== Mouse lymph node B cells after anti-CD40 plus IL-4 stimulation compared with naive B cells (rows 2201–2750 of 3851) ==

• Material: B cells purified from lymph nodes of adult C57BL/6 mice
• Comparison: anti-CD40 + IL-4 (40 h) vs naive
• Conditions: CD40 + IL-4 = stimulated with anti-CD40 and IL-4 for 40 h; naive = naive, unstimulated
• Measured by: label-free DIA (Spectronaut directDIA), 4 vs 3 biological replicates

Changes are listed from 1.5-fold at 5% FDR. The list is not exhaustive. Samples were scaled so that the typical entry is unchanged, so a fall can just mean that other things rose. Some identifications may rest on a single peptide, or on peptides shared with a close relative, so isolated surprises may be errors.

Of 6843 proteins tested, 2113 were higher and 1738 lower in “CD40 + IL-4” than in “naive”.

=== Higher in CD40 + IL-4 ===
Heatr1: 2.3×; Thg1l: 2.3×; Mrps5: 2.3×; Mrps7: 2.3×; Tmem106b: 2.3×; Rrp7a: 2.3×; Fhl3: 2.3×; Dcaf13: 2.3×; Slirp: 2.3×; Ddx27: 2.3×; Lactb2: 2.3×; Mrps18b: 2.3×; Nmt1: 2.3×; Ranbp9: 2.3×; Eif2b4: 2.3×; Eif3g: 2.2×; Snn: 2.2×; Ubr5: 2.2×; Ciao2b: 2.2×; Tomm20: 2.2×; Carm1: 2.2×; Clip2: 2.2×; Ankrd27: 2.2×; Eif2s2: 2.2×; Wdr48: 2.2×; Eif2s3y: 2.2×; Gon4l: 2.2×.
Mrps26: 2.2×; Fubp3: 2.2×; Atf2: 2.2×; Pno1: 2.2×; Rrp15: 2.2×; Rps6: 2.2×; Lars1: 2.2×; Pih1d1: 2.2×; Dhx37: 2.2×; Ccdc59: 2.2×; Rbm19: 2.2×; Hsp90ab1: 2.2×; Rbbp7: 2.2×; Gk: 2.2×; Rpl35a: 2.2×; Lsg1: 2.2×; Rmi1: 2.2×; Irf8: 2.2×; Setd3: 2.2×; Gid8: 2.2×; Isyna1: 2.2×; Cmc2: 2.2×; Cd48: 2.2×; Uri1: 2.2×; D17h6s53e: 2.2×; Mrpl24: 2.2×; Rps15: 2.2×.
Ybx1: 2.2×; Wiz: 2.2×; Casc3: 2.2×; Csnk1d: 2.2×; Mrpl28: 2.2×; Ifi30: 2.2×; Dnajc2: 2.2×; Zdhhc13: 2.2×; Acat2: 2.2×; Tmem165: 2.2×; Dicer1: 2.2×; Bicd2: 2.2×; Mrpl23: 2.2×; Birc6: 2.2×; Irf4: 2.2×; Rpl37a: 2.2×; Cenpp: 2.2×; Cnot6l: 2.2×; Casp7: 2.2×; Rps20: 2.2×; Ighg1: 2.2×; Snd1: 2.2×; Lrrc40: 2.2×; Pwp2: 2.2×; Ipo7: 2.2×; Rmdn3: 2.2×; Rpl6: 2.2×.
Ap5s1: 2.2×; Bag6: 2.2×; Tecr: 2.2×; Timm13: 2.2×; Dvl2: 2.2×; Gigyf2: 2.2×; Mrps33: 2.2×; Drg2: 2.2×; Atp1a1: 2.2×; Rnf216: 2.2×; Bap1: 2.2×; Ube2r2: 2.1×; Clec2i: 2.1×; Etf1: 2.1×; Mtdh: 2.1×; Galnt2: 2.1×; Dync1li2: 2.1×; Rnf126: 2.1×; Map4k5: 2.1×; Ehmt2: 2.1×; Gimap3: 2.1×; Nomo1: 2.1×; Rps29: 2.1×; Pusl1: 2.1×; Nadk: 2.1×; Gspt1: 2.1×; Dusp12: 2.1×.
Urgcp: 2.1×; Trmt1l: 2.1×; Ecsit: 2.1×; Stub1: 2.1×; Mia3: 2.1×; Coa7: 2.1×; Wrn: 2.1×; Txndc15: 2.1×; Polr3a: 2.1×; Prex1: 2.1×; Rpl21: 2.1×; Commd8: 2.1×; Atad2: 2.1×; Slc43a2: 2.1×; Tyk2: 2.1×; Apobec3: 2.1×; Mtrf1l: 2.1×; Zcchc2: 2.1×; Usp28: 2.1×; Gclm: 2.1×; Adnp2: 2.1×; Aamp: 2.1×; N4bp1: 2.1×; Anapc5: 2.1×; Rexo4: 2.1×; Atl2: 2.1×; Hccs: 2.1×.
Lman1: 2.1×; Mrpl58: 2.1×; Asf1a: 2.1×; Dmac2: 2.1×; Renbp: 2.1×; Samd1: 2.1×; Tmem179b: 2.1×; Eprs1: 2.1×; Shkbp1: 2.1×; Znf513: 2.1×; Pphln1: 2.1×; Erich1: 2.1×; Atxn2l: 2.1×; Wdr77: 2.1×; Rabepk: 2.1×; Noc4l: 2.1×; Mnat1: 2.1×; Dnaaf5: 2.1×; Rnf13: 2.1×; Rab31: 2.1×; Ube2e1: 2.1×; Smad1: 2.1×; Eya3: 2.1×; Pes1: 2.1×; Cox7a2l: 2.1×; Eif2a: 2.1×; Taf1b: 2.1×.
Nasp: 2.1×; Rpl31: 2.1×; Snx29: 2.1×; Hikeshi: 2.1×; Ube2o: 2.1×; Tnrc6b: 2.1×; Vmp1: 2.1×; Wdr43: 2.1×; Rps16: 2.1×; Ythdf3: 2.1×; Fam118a: 2.1×; Cog5: 2.1×; Nabp2: 2.1×; Parl: 2.1×; Bid: 2.1×; Hspa14: 2.1×; Chchd7: 2.1×; Rcc1l: 2.1×; Dnaaf10: 2.1×; Tjap1: 2.1×; Rsl24d1: 2.1×; Zc3h12d: 2.1×; Mov10: 2.1×; Ddx51: 2.1×; Rfc2: 2.1×; R3hcc1: 2.1×; Plxnb2: 2×.
Riok2: 2×; Ngdn: 2×; Coq4: 2×; Rpl23: 2×; Ccdc117: 2×; Sipa1l1: 2×; Mrpl17: 2×; Rps3: 2×; Ralbp1: 2×; Prrc2c: 2×; Cmc1: 2×; Eef2: 2×; Usp16: 2×; Arrdc1: 2×; Mrpl14: 2×; Cnbp: 2×; Telo2: 2×; Nfu1: 2×; Pitrm1: 2×; Rangap1: 2×; Pced1b: 2×; Polr1c: 2×; Zbed5: 2×; Cabin1: 2×; Sys1: 2×; Mettl13: 2×; Rps27a: 2×.
Rfc5: 2×; Bud13: 2×; Gfpt1: 2×; Dip2b: 2×; Mrps30: 2×; Slc35b2: 2×; Ormdl1: 2×; Mix23: 2×; Nol6: 2×; Btf3: 2×; Rps23: 2×; Mthfd1: 2×; Mrps2: 2×; Rpl18a: 2×; Cdc26: 2×; Pecr: 2×; Mllt3: 2×; Smcr8: 2×; Ascc1: 2×; Sec61b: 2×; Nars1: 2×; Atp5me: 2×; Vwa5a: 2×; Mrps24: 2×; Pkm: 2×; Trmt2a: 2×; Phip: 2×.
Tspyl1: 2×; Timm9: 2×; Mettl15: 2×; Slamf1: 2×; Ythdf1: 2×; Gmps: 2×; Cand2: 2×; Mrpl22: 2×; Mrpl41: 2×; Pom121: 2×; Senp6: 2×; Taf1a: 2×; Yrdc: 2×; Ddx18: 2×; Usp38: 2×; Tubb2a: 2×; Med30: 2×; Psmb5: 2×; Ifrd2: 2×; Gart: 2×; Irf2bp2: 2×; Haus1: 2×; Als2: 2×; Carnmt1: 2×; Rpl10: 2×; Ascc2: 2×; Timm10: 2×.
Rpsa: 2×; Pcm1: 2×; Rrs1: 2×; Dalrd3: 2×; Rps9: 2×.

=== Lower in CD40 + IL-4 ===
Pafah1b2: 2.1×; Hbb-b1: 2.1×; H2az1/H2az2: 2.1×; Ptprc: 2.1×; Prkce: 2.1×; Chuk: 2.1×; Rap2b: 2.1×; Rac2: 2.1×; Sccpdh: 2.1×; Znf280d: 2.1×; Ikbkb: 2.1×; Bpnt1: 2.1×; Arpc2: 2.1×; Nagk: 2.1×; Gatb: 2.1×.
Creb1: 2.1×; Alyref2: 2.1×; Akap8l: 2.1×; Lancl1: 2.1×; Arpc5l: 2.1×; Hint3: 2.1×; Zfyve26: 2.1×; Rida: 2.1×; Endod1: 2.1×; Zc3h3: 2.1×; Cep350: 2.1×; Hip1r: 2.1×; Pdcd6: 2.1×; Tsc22d4: 2.1×; Depdc5: 2.1×.
Apeh: 2.1×; Anp32a: 2.1×; Mob2: 2.1×; Nit1: 2.1×; Crip2: 2.1×; Wdr1: 2.1×; Sri: 2.1×; Tkt: 2.1×; Becn1: 2.1×; Abhd16a: 2.1×; Dpysl2: 2.1×; Rfx5: 2.1×; Taf9b: 2.1×; Q8VE95 (UPF0598 protein C8orf82 homolog): 2.1×; Snrpe: 2.1×.
Herc1: 2.1×; Stat6: 2.1×; Cast: 2.1×; Lsm2: 2.1×; Mafk: 2.1×; Sp2: 2.1×; Nmnat3: 2.1×; Sigirr: 2.1×; Ddx39b: 2×; Was: 2×; Coro1c: 2×; Stk4: 2×; Ist1: 2×; Dnttip1: 2×; P01804 (Ig heavy chain V-III region HPC76): 2×.
Trabd: 2×; Morc3: 2×; Flad1: 2×; Chmp5: 2×; Adprs: 2×; Ets1: 2×; Papss1: 2×; Myh9: 2×; Ankrd54: 2×; Tmpo: 2×; Actb: 2×; Abhd12: 2×; Idua: 2×; Q3UE31 (Uncharacterized protein KIAA0930 homolog): 2×; Stk24: 2×.
Mtpn: 2×; Vps39: 2×; Snrnp27: 2×; Vdac3: 2×; Adck1: 2×; Dnpep: 2×; Pxn: 2×; Gimap4: 2×; Snx2: 2×; Atox1: 2×; Ech1: 2×; Trim21: 2×; Arhgap17: 2×; Isoc1: 2×; Plpbp: 2×.
Irak4: 2×; Snx5: 2×; Prkrip1: 2×; Pfn1: 2×; Ptpn12: 2×; Rassf2: 2×; Nherf1: 2×; Gtf3c1: 2×; Usf1: 2×; Tmem163: 2×; Taf1: 2×; Ablim1: 2×; Cxcr5: 2×; Ndufb4: 2×; Plek: 2×.
Dpm1: 2×; Ap1g2: 2×; Cap1: 2×; Gpx4: 2×; Smarcc2: 2×; Nt5c3a: 2×; Ppp3ca: 2×; Mdp1: 2×; Ofd1: 2×; Rcc2: 2×; Itpr1: 2×; Lsm3: 2×; Actr10: 2×; Cep128: 2×; Pcbp3: 2×.
Prkaa1: 2×; Crkl: 2×; Entpd5: 2×; Sergef: 2×; Them6: 2×; Phf3: 2×; Snx20: 2×; Actr3: 2×; Fbxo7: 2×; Irf2: 2×; Hycc1: 2×; Mzt2: 2×; Mindy1: 2×; Qki: 2×; Esyt2: 2×.
Hnrnpul2: 2×; Ptp4a2: 2×; Plec: 2×; Zyx: 2×; Hspa4l: 2×; Trnt1: 1.9×; Ahsg: 1.9×; Ppp2r5a: 1.9×; Rab5b: 1.9×; Tbc1d17: 1.9×; Thap12: 1.9×; Arpc1b: 1.9×; Cox5a: 1.9×; Celf2: 1.9×; Dock2: 1.9×.
Rpp14: 1.9×; Gmfb: 1.9×; Mtmr2: 1.9×; Ctsh: 1.9×; Vkorc1l1: 1.9×; Uggt1: 1.9×; Lrrc8a: 1.9×; P03976 (Ig kappa chain V-II region 17S29.1): 1.9×; Trim34a: 1.9×; Syne2: 1.9×; Map3k3: 1.9×; Actr5: 1.9×; Rb1cc1: 1.9×; Hdhd2: 1.9×; Gimap6: 1.9×.
Nrbp1: 1.9×; Zftraf1: 1.9×; Stard3: 1.9×; Tbck: 1.9×; Pik3r4: 1.9×; Gimap9: 1.9×; Clic1: 1.9×; Arpc3: 1.9×; Borcs5: 1.9×; Idh2: 1.9×; Kmo: 1.9×; Vps35l: 1.9×; Vps16: 1.9×; Crat: 1.9×; Acta1: 1.9×.
Phaf1: 1.9×; Aptx: 1.9×; Capn1: 1.9×; Chmp1a: 1.9×; Atp5mj: 1.9×; Pbx2: 1.9×; Smc1a: 1.9×; Mdh2: 1.9×; Exog: 1.9×; Atp5if1: 1.9×; Selenoo: 1.9×; Nelfa: 1.9×; Cds2: 1.9×; Rdh13: 1.9×; Tut7: 1.9×.
Thumpd1: 1.9×; Tubb6: 1.9×; Axin1: 1.9×; Rpain: 1.9×; Hist1h2af: 1.9×; Mug1: 1.9×; Lrch4: 1.9×; Lmf1: 1.9×; Ngly1: 1.9×; Aamdc: 1.9×; U2af1l4: 1.9×; Endog: 1.9×; Slc38a7: 1.9×; Erp29: 1.9×; Snx9: 1.9×.
Atp1b1: 1.9×; Upf2: 1.9×; Atp6v1e1: 1.9×; Hadhb: 1.9×; Ighv2-5: 1.9×; Pdlim5: 1.9×; Chm: 1.9×; Glod4: 1.9×; Ccdc82: 1.9×; Tpd52: 1.9×; Ppp1r18: 1.9×; Thyn1: 1.9×; Pdcl: 1.9×; Bag5: 1.9×; Tle3: 1.9×.
Rufy1: 1.9×; Ap3s2: 1.9×; Arfgap1: 1.9×; Trappc2l: 1.9×; Armc10: 1.9×; Cpt2: 1.9×; Sh2d3c: 1.9×; Plekho2: 1.9×; Nek3: 1.9×; Mob4: 1.9×; Wdr53: 1.9×; Phactr4: 1.9×; Glrx: 1.8×; Plekhf2: 1.8×; Exosc5: 1.8×.
Klf13: 1.8×; Gtf3c4: 1.8×; Osbpl2: 1.8×; D3Ertd751e: 1.8×; Dld: 1.8×; Atxn3: 1.8×; Exosc4: 1.8×; Pygm: 1.8×; Amacr: 1.8×; Sema4d: 1.8×; Sgpp1: 1.8×; Stx7: 1.8×; Prpf38b: 1.8×; Qrsl1: 1.8×; Nek7: 1.8×.
Ndufs2: 1.8×; Unc13d: 1.8×; Scai: 1.8×; Chtop: 1.8×; Synj1: 1.8×; Sart3: 1.8×; Usp39: 1.8×; Tspan14: 1.8×; Casp9: 1.8×; Elmo1: 1.8×; Dock8: 1.8×; Sod2: 1.8×; Wrap53: 1.8×; Ferry3: 1.8×; Akr7a2: 1.8×.
Rara: 1.8×; Tln1: 1.8×; Hibch: 1.8×; Stard5: 1.8×; Q8C708 (Transmembrane protein C16orf54 homolog): 1.8×.